**Pseudomonas aeruginosa PAO1 lon mutant proteome 60 minutes after spectinomycin versus before**

A Pseudomonas aeruginosa PAO1 strain carrying a transposon insertion in lon, which encodes the ATP-dependent Lon protease, was treated with spectinomycin to block protein synthesis. Cells taken 60 minutes later were compared with cells taken at the time of addition. Proteins that still fall without Lon are broken down by other proteases or lost in other ways.

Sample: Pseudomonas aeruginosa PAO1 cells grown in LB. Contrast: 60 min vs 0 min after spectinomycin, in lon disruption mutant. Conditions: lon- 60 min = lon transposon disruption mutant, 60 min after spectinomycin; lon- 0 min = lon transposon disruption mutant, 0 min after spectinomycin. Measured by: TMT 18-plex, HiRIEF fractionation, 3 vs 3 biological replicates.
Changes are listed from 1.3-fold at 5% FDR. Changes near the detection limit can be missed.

Of 1977 proteins compared, 5 were higher and 3 lower in “lon- 60 min” than in “lon- 0 min”.

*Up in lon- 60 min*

| gene | protein | fold change |
| --- | --- | --- |
| PA0805 | DUF3509 domain-containing protein | 4.5× |
| PA5471 | 3'-phosphate/5'-hydroxy nucleic acid ligase | 2.5× |
| PA5470 | Probable peptide chain release factor | 1.9× |
| PA0537 | LemA family protein | 1.5× |
| PA2019 | Resistance-Nodulation-Cell Division (RND) multidrug efflux membrane fusion protein | 1.4× |

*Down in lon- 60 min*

| gene | protein | fold change |
| --- | --- | --- |
| cmoA | Carboxy-S-adenosyl-L-methionine synthase | 3.5× |
| PA0667 | LysM domain-containing protein | 2.6× |
| PA1048 | Probable outer membrane protein | 1.8× |

PA0805, PA5471 and PA5470 rise, as they also do in wild-type cells after spectinomycin. The increase in PA2019, the RND transporter MexY of the MexXY efflux pump, fits the known induction of this pump by antibiotics that act on the ribosome.